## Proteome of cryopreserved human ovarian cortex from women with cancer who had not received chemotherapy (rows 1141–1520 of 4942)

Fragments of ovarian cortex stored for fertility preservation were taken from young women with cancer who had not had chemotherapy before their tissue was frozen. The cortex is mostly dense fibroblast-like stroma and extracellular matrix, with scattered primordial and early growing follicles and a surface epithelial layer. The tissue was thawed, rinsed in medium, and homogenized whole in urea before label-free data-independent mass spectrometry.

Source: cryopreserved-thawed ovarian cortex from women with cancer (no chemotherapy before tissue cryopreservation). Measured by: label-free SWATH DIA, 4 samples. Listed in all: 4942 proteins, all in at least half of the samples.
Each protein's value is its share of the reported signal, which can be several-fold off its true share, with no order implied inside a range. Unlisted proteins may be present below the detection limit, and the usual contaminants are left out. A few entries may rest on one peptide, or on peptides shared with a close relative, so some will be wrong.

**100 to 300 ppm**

| gene | accession | protein name |
| --- | --- | --- |
| A0A0A0MRL6 | A0A0A0MRL6 |  |
| ABHD10 | Q9NUJ1 | Palmitoyl-protein thioesterase ABHD10, mitochondrial |
| ACO1 | P21399 | Cytoplasmic aconitate hydratase |
| ACOT2 | P49753 | Acyl-coenzyme A thioesterase 2, mitochondrial |
| ACTR1B | P42025 | Beta-centractin |
| ADAR | P55265 | Double-stranded RNA-specific adenosine deaminase |
| AFG3L2 | Q9Y4W6 | Mitochondrial inner membrane m-AAA protease component AFG3L2 |
| AGRN | O00468 | Agrin |
| AHCYL1 | O43865 | S-adenosylhomocysteine hydrolase-like protein 1 |
| ANO6 | Q4KMQ2 | Anoctamin-6 |
| API5 | Q9BZZ5 | Apoptosis inhibitor 5 |
| ARL3 | P36405 | ADP-ribosylation factor-like protein 3 |
| BCLAF1 | Q9NYF8 | Bcl-2-associated transcription factor 1 |
| BIRC6 | Q9NR09 | Dual E2 ubiquitin-conjugating enzyme/E3 ubiquitin-protein ligase BIRC6 |
| BLVRA | P53004 | Biliverdin reductase A |
| CAD | P27708 | Multifunctional protein CAD |
| CAMK2D | E9PBG7 | calcium/calmodulin-dependent protein kinase |
| CAPN7 | Q9Y6W3 | Calpain-7 |
| CD99 | P14209 | CD99 antigen |
| CHCHD3 | C9JRZ6 | MICOS complex subunit MIC19 |
| CHD6 | Q8TD26 | Chromodomain-helicase-DNA-binding protein 6 |
| CMBL | Q96DG6 | Carboxymethylenebutenolidase homolog |
| CNTN1 | Q12860 | Contactin-1 |
| COL5A1 | P20908 | Collagen alpha-1(V) chain |
| COPS6 | Q7L5N1 | COP9 signalosome complex subunit 6 |
| CORO1A | P31146 | Coronin-1A |
| COX7C | P15954 | Cytochrome c oxidase subunit 7C, mitochondrial |
| CPNE3 | O75131 | Copine-3 |
| CPSF2 | Q9P2I0 | Cleavage and polyadenylation specificity factor subunit 2 |
| CTBP1 | Q13363 | C-terminal-binding protein 1 |
| CYB5R1 | Q9UHQ9 | NADH-cytochrome b5 reductase 1 |
| CYFIP1 | Q7L576 | Cytoplasmic FMR1-interacting protein 1 |
| DBI | P07108 | Acyl-CoA-binding protein |
| DCXR | Q7Z4W1 | L-xylulose reductase |
| DDI2 | Q5TDH0 | Protein DDI1 homolog 2 |
| DDX27 | Q96GQ7 | Probable ATP-dependent RNA helicase DDX27 |
| DNAJB1 | P25685 | DnaJ homolog subfamily B member 1 |
| DNM2 | P50570 | Dynamin-2 |
| DYNLL1 | P63167 | Dynein light chain 1, cytoplasmic |
| EIF3H | B3KS98 | Eukaryotic translation initiation factor 3 subunit H |
| EIF3K | Q9UBQ5 | Eukaryotic translation initiation factor 3 subunit K |
| EIF5 | P55010 | Eukaryotic translation initiation factor 5 |
| EPRS1 | P07814 | Bifunctional glutamate/proline--tRNA ligase |
| FAM98B | Q52LJ0 | Protein FAM98B |
| FBLL1 | A6NHQ2 | RNA 2'-O-methyltransferase FBLL1 |
| FBLN1 | P23142 | Fibulin-1 |
| FERMT2 | Q96AC1 | Fermitin family homolog 2 |
| FGG | C9JC84 | Fibrinogen gamma chain |
| FIS1 | Q9Y3D6 | Mitochondrial fission 1 protein |
| FKBP10 | Q96AY3 | Peptidyl-prolyl cis-trans isomerase FKBP10 |
| FKBP5 | Q13451 | Peptidyl-prolyl cis-trans isomerase FKBP5 |
| FLOT2 | E7EMK3 | Flotillin |
| FRMD6 | Q96NE9 | FERM domain-containing protein 6 |
| FUNDC2 | Q9BWH2 | FUN14 domain-containing protein 2 |
| FXR1 | B4DXZ6 | RNA-binding protein FXR1 |
| FZD7 | O75084 | Frizzled-7 |
| G6PD | P11413 | Glucose-6-phosphate 1-dehydrogenase |
| GPD2 | P43304 | Glycerol-3-phosphate dehydrogenase, mitochondrial |
| GSTM1 | P09488 | Glutathione S-transferase Mu 1 |
| GSTM4 | A0A0A0MR85 | glutathione transferase |
| GSTT1 | P30711 | Glutathione S-transferase theta-1 |
| HDLBP | Q00341 | Vigilin |
| HK1 | P19367 | Hexokinase-1 |
| HLA-C | P10321 | HLA class I histocompatibility antigen, C alpha chain |
| HPRT1 | P00492 | Hypoxanthine-guanine phosphoribosyltransferase |
| HSP90AB3P | Q58FF7 | Putative heat shock protein HSP 90-beta-3 |
| HTRA2 | O43464 | Serine protease HTRA2, mitochondrial |
| IDH2 | P48735 | Isocitrate dehydrogenase [NADP], mitochondrial |
| IRF2BP1 | Q8IU81 | Interferon regulatory factor 2-binding protein 1 |
| JUP | P14923 | Junction plakoglobin |
| KIF13A | Q9H1H9 | Kinesin-like protein KIF13A |
| KTN1 | Q86UP2 | Kinectin |
| LAMP2 | P13473 | Lysosome-associated membrane glycoprotein 2 |
| LIN7C | Q9NUP9 | Protein lin-7 homolog C |
| LONP1 | P36776 | Lon protease homolog, mitochondrial |
| LRPAP1 | P30533 | Alpha-2-macroglobulin receptor-associated protein |
| LRPPRC | A0A804HL40 | Leucine-rich PPR motif-containing protein, mitochondrial |
| LSM2 | Q9Y333 | U6 snRNA-associated Sm-like protein LSm2 |
| LSM5 | Q9Y4Y9 | U6 snRNA-associated Sm-like protein LSm5 |
| LUC7L2 | Q9Y383 | Putative RNA-binding protein Luc7-like 2 |
| MAPK3 | P27361 | Mitogen-activated protein kinase 3 |
| MAPRE3 | Q9UPY8 | Microtubule-associated protein RP/EB family member 3 |
| MCFD2 | Q8NI22 | Multiple coagulation factor deficiency protein 2 |
| MESD | Q14696 | LRP chaperone MESD |
| MIGA2 | Q7L4E1 | Mitoguardin 2 |
| MMUT | P22033 | Methylmalonyl-CoA mutase, mitochondrial |
| MOGS | Q13724 | Mannosyl-oligosaccharide glucosidase |
| MYCBP2 | A0A804HL12 | RCR-type E3 ubiquitin transferase |
| NAXD | A0A7P0T9R3 | ATP-dependent (S)-NAD(P)H-hydrate dehydratase |
| NCALD | P61601 | Neurocalcin-delta |
| NDUFA2 | O43678 | NADH dehydrogenase [ubiquinone] 1 alpha subcomplex subunit 2 |
| NDUFB11 | Q9NX14 | NADH dehydrogenase [ubiquinone] 1 beta subcomplex subunit 11, mitochondrial |
| NDUFV1 | P49821 | NADH dehydrogenase [ubiquinone] flavoprotein 1, mitochondrial |
| NENF | Q9UMX5 | Neudesin |
| NUDC | Q9Y266 | Nuclear migration protein nudC |
| OGDH | Q02218 | 2-oxoglutarate dehydrogenase complex component E1 |
| PCNA | P12004 | Proliferating cell nuclear antigen |
| PDCD5 | O14737 | Programmed cell death protein 5 |
| PDXK | O00764 | Pyridoxal kinase |
| PEA15 | Q15121 | Astrocytic phosphoprotein PEA-15 |
| PEF1 | Q9UBV8 | Peflin |
| PFDN6 | O15212 | Prefoldin subunit 6 |
| PML | P29590 | Protein PML |
| PPFIBP1 | Q86W92 | Liprin-beta-1 |
| PPP1R7 | Q15435 | Protein phosphatase 1 regulatory subunit 7 |
| PQBP1 | O60828 | Polyglutamine-binding protein 1 |
| PRKAR1B | P31321 | cAMP-dependent protein kinase type I-beta regulatory subunit |
| PRXL2A | Q9BRX8 | Peroxiredoxin-like 2A |
| PSMB1 | P20618 | Proteasome subunit beta type-1 |
| PSMB2 | P49721 | Proteasome subunit beta type-2 |
| PSMD13 | Q9UNM6 | 26S proteasome non-ATPase regulatory subunit 13 |
| PSMD5 | Q16401 | 26S proteasome non-ATPase regulatory subunit 5 |
| PSPC1 | Q8WXF1 | Paraspeckle component 1 |
| PYGB | P11216 | Glycogen phosphorylase, brain form |
| QPRT | Q15274 | Nicotinate-nucleotide pyrophosphorylase [carboxylating] |
| RANBP1 | F6WQW2 | Ran-specific GTPase-activating protein |
| RAP1BL | A6NIZ1 | Ras-related protein Rap-1b-like protein |
| RBMXL1 | Q96E39 | RNA binding motif protein, X-linked-like-1 |
| RCN3 | Q96D15 | Reticulocalbin-3 |
| RDX | A0A2R8Y5S7 | Radixin |
| REXO2 | Q9Y3B8 | Oligoribonuclease, mitochondrial |
| RNPS1 | Q15287 | RNA-binding protein with serine-rich domain 1 |
| RO60 | P10155 | RNA-binding protein RO60 |
| RPL36AL | Q969Q0 | Ribosomal protein eL42-like |
| RPL39 | P62891 | Large ribosomal subunit protein eL39 |
| RPL3L | Q92901 | Ribosomal protein uL3-like |
| RPS27L | Q71UM5 | Ribosomal protein eS27-like |
| SCRN1 | Q12765 | Secernin-1 |
| SELENOH | Q8IZQ5 | Selenoprotein H |
| SEPTIN8 | Q92599 | Septin-8 |
| SERPINE2 | P07093 | Glia-derived nexin |
| SF3A1 | Q15459 | Splicing factor 3A subunit 1 |
| SLC25A12 | O75746 | Electrogenic aspartate/glutamate antiporter SLC25A12, mitochondrial |
| SMOX | Q9NWM0 | Spermine oxidase |
| SNX1 | Q13596 | Sorting nexin-1 |
| SORBS1 | Q9BX66 | Sorbin and SH3 domain-containing protein 1 |
| SPRYD7 | Q5W111 | SPRY domain-containing protein 7 |
| SRSF11 | Q05519 | Serine/arginine-rich splicing factor 11 |
| SSR4 | P51571 | Translocon-associated protein subunit delta |
| SUN1 | E9PHI4 | SUN domain-containing protein 1 |
| SUPT16H | Q9Y5B9 | FACT complex subunit SPT16 |
| SYT2 | Q8N9I0 | Synaptotagmin-2 |
| TAX1BP3 | O14907 | Tax1-binding protein 3 |
| TBL1XR1 | Q9BZK7 | F-box-like/WD repeat-containing protein TBL1XR1 |
| THRAP3 | Q9Y2W1 | Thyroid hormone receptor-associated protein 3 |
| TIA1 | P31483 | Cytotoxic granule associated RNA binding protein TIA1 |
| TMED7 | Q9Y3B3 | Transmembrane emp24 domain-containing protein 7 |
| TMX1 | Q9H3N1 | Thioredoxin-related transmembrane protein 1 |
| TOMM70 | O94826 | Mitochondrial import receptor subunit TOM70 |
| TRA2A | Q13595 | Transformer-2 protein homolog alpha |
| TST | Q16762 | Thiosulfate sulfurtransferase |
| TXNRD2 | Q9NNW7 | Thioredoxin reductase 2, mitochondrial |
| UBA2 | Q9UBT2 | SUMO-activating enzyme subunit 2 |
| UBE2V2 | Q15819 | Ubiquitin-conjugating enzyme E2 variant 2 |
| UFM1 | P61960 | Ubiquitin-fold modifier 1 |
| UQCRC2 | P22695 | Cytochrome b-c1 complex subunit 2, mitochondrial |
| USP7 | A0A669KBL1 | Ubiquitin carboxyl-terminal hydrolase 7 |
| VAMP5 | O95183 | Vesicle-associated membrane protein 5 |
| VAPB | O95292 | Vesicle-associated membrane protein-associated protein B/C |
| VARS1 | P26640 | Valine--tRNA ligase |
| ZRANB2 | O95218 | Zinc finger Ran-binding domain-containing protein 2 |
| ZW10 | O43264 | Centromere/kinetochore protein zw10 homolog |

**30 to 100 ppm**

| gene name | accession | protein name |
| --- | --- | --- |
| A0A1P0AYU5 | A0A1P0AYU5 |  |
| ACIN1 | E7EQT4 | Apoptotic chromatin condensation inducer in the nucleus |
| ACLY | P53396 | ATP-citrate synthase |
| ACP1 | P24666 | Low molecular weight phosphotyrosine protein phosphatase |
| ADIRF | Q15847 | Adipogenesis regulatory factor |
| ADISSP | Q9GZN8 | Adipose-secreted signaling protein |
| AIFM1 | O95831 | Apoptosis-inducing factor 1, mitochondrial |
| ALCAM | Q13740 | CD166 antigen |
| ANKRD28 | O15084 | Serine/threonine-protein phosphatase 6 regulatory ankyrin repeat subunit A |
| ANP32E | Q9BTT0 | Acidic leucine-rich nuclear phosphoprotein 32 family member E |
| ANTXR1 | Q9H6X2 | Anthrax toxin receptor 1 |
| APBA3 | O96018 | Amyloid-beta A4 precursor protein-binding family A member 3 |
| APOD | P05090 | Apolipoprotein D |
| APOH | P02749 | Beta-2-glycoprotein 1 |
| ARF5 | P84085 | ADP-ribosylation factor 5 |
| ARPC5L | Q9BPX5 | Actin-related protein 2/3 complex subunit 5-like protein |
| ATL3 | Q6DD88 | Atlastin-3 |
| ATP2B1 | P20020 | Plasma membrane calcium-transporting ATPase 1 |
| ATP2B4 | P23634 | Plasma membrane calcium-transporting ATPase 4 |
| ATP5F1E | P56381 | ATP synthase F(1) complex subunit epsilon, mitochondrial |
| ATP6V1A | P38606 | V-type proton ATPase catalytic subunit A |
| BABAM2 | Q9NXR7 | BRISC and BRCA1-A complex member 2 |
| BAZ1B | Q9UIG0 | Tyrosine-protein kinase BAZ1B |
| BCAS2 | O75934 | Pre-mRNA-splicing factor SPF27 |
| C9 | P02748 | Complement component C9 |
| CAPRIN1 | Q14444 | Caprin-1 |
| CCAR1 | Q8IX12 | Cell division cycle and apoptosis regulator protein 1 |
| CCS | O14618 | Copper chaperone for superoxide dismutase |
| CDH3 | P22223 | Cadherin-3 |
| CENPVL3 | A0A0U1RRI6 | Centromere protein V-like protein 3 |
| CEPT1 | Q9Y6K0 | Choline/ethanolaminephosphotransferase 1 |
| CHMP1B | Q7LBR1 | Charged multivesicular body protein 1b |
| CISD2 | Q8N5K1 | CDGSH iron-sulfur domain-containing protein 2 |
| CLEC3B | P05452 | Tetranectin |
| CNPY4 | Q8N129 | Protein canopy homolog 4 |
| COPB1 | P53618 | Coatomer subunit beta |
| COPE | O14579 | Coatomer subunit epsilon |
| COPS2 | P61201 | COP9 signalosome complex subunit 2 |
| COQ8A | Q8NI60 | Atypical kinase COQ8A, mitochondrial |
| COX17 | Q14061 | Cytochrome c oxidase copper chaperone |
| CRIP1 | P50238 | Cysteine-rich protein 1 |
| CRIP2 | P52943 | Cysteine-rich protein 2 |
| CSTB | P04080 | Cystatin-B |
| CTSZ | A0A7P0T8I6 | cathepsin X |
| DAG1 | Q14118 | Dystroglycan 1 |
| DAP | P51397 | Death-associated protein 1 |
| DBT | P11182 | Lipoamide acyltransferase component of branched-chain alpha-keto acid dehydrogenase complex, mitochondrial |
| DCTN3 | X6RCK5 | Dynactin subunit 3 |
| DHX40 | Q8IX18 | Probable ATP-dependent RNA helicase DHX40 |
| DNAJA1 | P31689 | DnaJ homolog subfamily A member 1 |
| DNAJC11 | Q9NVH1 | DnaJ homolog subfamily C member 11 |
| DNAJC8 | O75937 | DnaJ homolog subfamily C member 8 |
| DYNLRB1 | Q9NP97 | Dynein light chain roadblock-type 1 |
| ECE1 | A0A3B3ISF9 | Endothelin-converting enzyme 1 |
| EDF1 | O60869 | Endothelial differentiation-related factor 1 |
| EFNB1 | P98172 | Ephrin-B1 |
| EHD4 | Q9H223 | EH domain-containing protein 4 |
| EIF1 | P41567 | Eukaryotic translation initiation factor 1 |
| EIF1AY | O14602 | Eukaryotic translation initiation factor 1A, Y-chromosomal |
| EIF2AK2 | P19525 | Interferon-induced, double-stranded RNA-activated protein kinase |
| EIF2S3 | P41091 | Eukaryotic translation initiation factor 2 subunit 3 |
| EIF3M | Q7L2H7 | Eukaryotic translation initiation factor 3 subunit M |
| ELOB | Q15370 | Elongin-B |
| ELOC | Q15369 | Elongin-C |
| EML3 | Q32P44 | Echinoderm microtubule-associated protein-like 3 |
| ENO2 | P09104 | Gamma-enolase |
| ENOPH1 | Q9UHY7 | Enolase-phosphatase E1 |
| EPHA2 | P29317 | Ephrin type-A receptor 2 |
| ERAP2 | Q6P179 | Endoplasmic reticulum aminopeptidase 2 |
| ERI3 | O43414 | ERI1 exoribonuclease 3 |
| FAM114A1 | Q8IWE2 | Protein NOXP20 |
| FGF2 | A0A0A0MQV6 | Fibroblast growth factor |
| FH | P07954 | Fumarate hydratase, mitochondrial |
| FLNC | Q14315 | Filamin-C |
| GALM | Q96C23 | Galactose mutarotase |
| GCDH | Q92947 | Glutaryl-CoA dehydrogenase, mitochondrial |
| GLG1 | Q92896 | Golgi apparatus protein 1 |
| GNAI1 | P63096 | Guanine nucleotide-binding protein G(i) subunit alpha-1 |
| GNG11 | P61952 | Guanine nucleotide-binding protein G(I)/G(S)/G(O) subunit gamma-11 |
| GNS | P15586 | N-acetylglucosamine-6-sulfatase |
| GPD1L | Q8N335 | Glycerol-3-phosphate dehydrogenase 1-like protein |
| GPNMB | Q14956 | Transmembrane glycoprotein NMB |
| GPX4 | P36969 | Phospholipid hydroperoxide glutathione peroxidase GPX4 |
| GRHPR | Q9UBQ7 | Glyoxylate reductase/hydroxypyruvate reductase |
| H0YHG0 | H0YHG0 | DJC14 protein |
| HCFC1 | A6NEM2 | Host cell factor 1 |
| HDHD2 | Q9H0R4 | Haloacid dehalogenase-like hydrolase domain-containing protein 2 |
| HYOU1 | Q9Y4L1 | Hypoxia up-regulated protein 1 |
| IDH3A | P50213 | Isocitrate dehydrogenase [NAD] subunit alpha, mitochondrial |
| IGFBP4 | P22692 | Insulin-like growth factor-binding protein 4 |
| ISOC1 | Q96CN7 | Isochorismatase domain-containing protein 1 |
| IST1 | P53990 | IST1 homolog |
| ITGB3 | P05106 | Integrin beta-3 |
| JAM3 | Q9BX67 | Junctional adhesion molecule C |
| LAMA5 | O15230 | Laminin subunit alpha-5 |
| LAMB1 | P07942 | Laminin subunit beta-1 |
| LAMTOR1 | Q6IAA8 | Ragulator complex protein LAMTOR1 |
| LGALS3BP | Q08380 | Galectin-3-binding protein |
| LIMA1 | Q9UHB6 | LIM domain and actin-binding protein 1 |
| LIMS2 | Q7Z4I7 | LIM and senescent cell antigen-like-containing domain protein 2 |
| MACF1 | H3BQK9 | Microtubule-actin cross-linking factor 1, isoforms 6/7 |
| MACROD1 | Q9BQ69 | ADP-ribose glycohydrolase MACROD1 |
| MAPK1IP1L | Q8NDC0 | MAPK-interacting and spindle-stabilizing protein-like |
| MAPRE1 | Q15691 | Microtubule-associated protein RP/EB family member 1 |
| MAT2A | P31153 | S-adenosylmethionine synthase isoform type-2 |
| MATN2 | O00339 | Matrilin-2 |
| MBOAT7 | Q96N66 | Membrane-bound acylglycerophosphatidylinositol O-acyltransferase MBOAT7 |
| MFSD10 | Q14728 | Major facilitator superfamily domain-containing protein 10 |
| MTAP | B4DUC8 | S-methyl-5'-thioadenosine phosphorylase |
| MTDH | Q86UE4 | Protein LYRIC |
| MTREX | P42285 | Exosome RNA helicase MTR4 |
| MYOF | Q9NZM1 | Myoferlin |
| NANS | Q9NR45 | N-acetylneuraminate-9-phosphate synthase |
| NASP | P49321 | Nuclear autoantigenic sperm protein |
| NAT10 | Q9H0A0 | RNA cytidine acetyltransferase |
| NCLN | Q969V3 | BOS complex subunit NCLN |
| NDUFA5 | Q16718 | NADH dehydrogenase [ubiquinone] 1 alpha subcomplex subunit 5 |
| NDUFB9 | Q9Y6M9 | NADH dehydrogenase [ubiquinone] 1 beta subcomplex subunit 9 |
| NDUFC2 | O95298 | NADH dehydrogenase [ubiquinone] 1 subunit C2 |
| NDUFS3 | O75489 | NADH dehydrogenase [ubiquinone] iron-sulfur protein 3, mitochondrial |
| NFIA | B1AKN8 | Nuclear factor 1 |
| NFIB | Q5VW26 | Nuclear factor 1 |
| NID1 | P14543 | Nidogen-1 |
| NIPSNAP1 | Q9BPW8 | Protein NipSnap homolog 1 |
| NIPSNAP2 | O75323 | Protein NipSnap homolog 2 |
| NME1 | P15531 | Nucleoside diphosphate kinase A |
| NOMO2 | Q5JPE7 | BOS complex subunit NOMO2 |
| NPTN | Q9Y639 | Neuroplastin |
| NRM | Q8IXM6 | Nurim |
| NSFL1C | Q9UNZ2 | NSFL1 cofactor p47 |
| NUP205 | Q92621 | Nuclear pore complex protein Nup205 |
| NUP62 | P37198 | Nuclear pore glycoprotein p62 |
| NUP93 | Q8N1F7 | Nuclear pore complex protein Nup93 |
| PACSIN2 | Q9UNF0 | Protein kinase C and casein kinase substrate in neurons protein 2 |
| PAICS | P22234 | Bifunctional phosphoribosylaminoimidazole carboxylase/phosphoribosylaminoimidazole succinocarboxamide synthetase |
| PCBD1 | P61457 | Pterin-4-alpha-carbinolamine dehydratase |
| PCCA | P05165 | Propionyl-CoA carboxylase alpha chain, mitochondrial |
| PCNP | Q8WW12 | PEST proteolytic signal-containing nuclear protein |
| PDGFRB | P09619 | Platelet-derived growth factor receptor beta |
| PEDS1-UBE2V1 | I3L0A0 | HCG2044781 |
| PEPD | P12955 | Xaa-Pro dipeptidase |
| PFKL | P17858 | ATP-dependent 6-phosphofructokinase, liver type |
| PLSCR3 | Q9NRY6 | Phospholipid scramblase 3 |
| POLR2C | P19387 | DNA-directed RNA polymerase II subunit RPB3 |
| POR | P16435 | NADPH--cytochrome P450 reductase |
| PPIH | O43447 | Peptidyl-prolyl cis-trans isomerase H |
| PPIL1 | Q9Y3C6 | Peptidyl-prolyl cis-trans isomerase-like 1 |
| PPP1R12A | O14974 | Protein phosphatase 1 regulatory subunit 12A |
| PRAF2 | O60831 | PRA1 family protein 2 |
| PRPF6 | O94906 | Pre-mRNA-processing factor 6 |
| PRPSAP2 | O60256 | Phosphoribosyl pyrophosphate synthase-associated protein 2 |
| PSMB3 | P49720 | Proteasome subunit beta type-3 |
| PSMC5 | P62195 | 26S proteasome regulatory subunit 8 |
| PSMD14 | O00487 | 26S proteasome non-ATPase regulatory subunit 14 |
| PSMD4 | Q5VWC4 | 26S proteasome non-ATPase regulatory subunit 4 |
| QKI | Q96PU8 | KH domain-containing RNA-binding protein QKI |
| RAB21 | Q9UL25 | Ras-related protein Rab-21 |
| RAB8B | Q92930 | Ras-related protein Rab-8B |
| RAP2A | P10114 | Ras-related protein Rap-2a |
| RBL1 | P28749 | Retinoblastoma-like protein 1 |
| RBM22 | Q9NW64 | Pre-mRNA-splicing factor RBM22 |
| REEP5 | Q00765 | Receptor expression-enhancing protein 5 |
| RNPEP | Q9H4A4 | Aminopeptidase B |
| RRAS | P10301 | Ras-related protein R-Ras |
| RTN3 | O95197 | Reticulon-3 |
| S100A16 | Q96FQ6 | Protein S100-A16 |
| SAE1 | Q9UBE0 | SUMO-activating enzyme subunit 1 |
| SAMM50 | Q9Y512 | Sorting and assembly machinery component 50 homolog |
| SBDS | Q9Y3A5 | Ribosome maturation protein SBDS |
| SCCPDH | Q8NBX0 | Saccharopine dehydrogenase-like oxidoreductase |
| SEC13 | P55735 | Protein SEC13 homolog |
| SEC23A | Q15436 | Protein transport protein Sec23A |
| SEC31A | D6REX3 | Protein transport protein Sec31A |
| SEPHS1 | P49903 | Selenide, water dikinase 1 |
| SF1 | Q15637 | Splicing factor 1 |
| SLC35A4 | L0R6Q1 | SLC35A4 upstream open reading frame protein |
| SMAD3 | P84022 | Mothers against decapentaplegic homolog 3 |
| SMARCA5 | O60264 | SWI/SNF-related matrix-associated actin-dependent regulator of chromatin subfamily A member 5 |
| SMARCC2 | Q8TAQ2 | SWI/SNF complex subunit SMARCC2 |
| SNRPA1 | P09661 | U2 small nuclear ribonucleoprotein A' |
| SNRPB2 | P08579 | U2 small nuclear ribonucleoprotein B'' |
| SNX18 | Q96RF0 | Sorting nexin-18 |
| SP100 | P23497 | Nuclear autoantigen Sp-100 |
| SRPRB | Q9Y5M8 | Signal recognition particle receptor subunit beta |
| SRRM2 | Q9UQ35 | Serine/arginine repetitive matrix protein 2 |
| SRSF4 | Q08170 | Serine/arginine-rich splicing factor 4 |
| STAT1 | A0A669KB68 | Signal transducer and activator of transcription |
| STOML2 | Q9UJZ1 | Stomatin-like protein 2, mitochondrial |
| STX5 | Q13190 | Syntaxin-5 |
| SUCLG2 | Q96I99 | Succinate--CoA ligase [GDP-forming] subunit beta, mitochondrial |
| TARS1 | P26639 | Threonine--tRNA ligase 1, cytoplasmic |
| TBCB | Q99426 | Tubulin-folding cofactor B |
| TCEA1 | P23193 | Transcription elongation factor A protein 1 |
| TCEAL4 | Q96EI5 | Transcription elongation factor A protein-like 4 |
| THYN1 | Q9P016 | Thymocyte nuclear protein 1 |
| TIMM13 | Q9Y5L4 | Mitochondrial import inner membrane translocase subunit Tim13 |
| TINAGL1 | Q9GZM7 | Tubulointerstitial nephritis antigen-like |
| TM9SF2 | Q99805 | Transmembrane 9 superfamily member 2 |
| TM9SF3 | Q9HD45 | Transmembrane 9 superfamily member 3 |
| TMEM205 | Q6UW68 | Transmembrane protein 205 |
| TNKS1BP1 | Q9C0C2 | 182 kDa tankyrase-1-binding protein |
| TNPO1 | Q92973 | Transportin-1 |
| TPT1 | P13693 | Translationally-controlled tumor protein |
| TUBG1 | P23258 | Tubulin gamma-1 chain |
| TXNRD1 | Q16881 | Thioredoxin reductase 1, cytoplasmic |
| U2SURP | O15042 | U2 snRNP-associated SURP motif-containing protein |
| UBE2D2 | P62837 | Ubiquitin-conjugating enzyme E2 D2 |
| UBR4 | Q5T4S7 | E3 ubiquitin-protein ligase UBR4 |
| UFL1 | O94874 | E3 UFM1-protein ligase 1 |
| UGDH | O60701 | UDP-glucose 6-dehydrogenase |
| UQCRB | P14927 | Cytochrome b-c1 complex subunit 7 |
| UQCRQ | O14949 | Cytochrome b-c1 complex subunit 8 |
| UTRN | P46939 | Utrophin |
| VASN | Q6EMK4 | Vasorin |
| WASF2 | Q9Y6W5 | Actin-binding protein WASF2 |
| ZNF207 | O43670 | BUB3-interacting and GLEBS motif-containing protein ZNF207 |
| ZNF292 | O60281 | Zinc finger protein 292 |
| ZNF512 | Q96ME7 | Zinc finger protein 512 |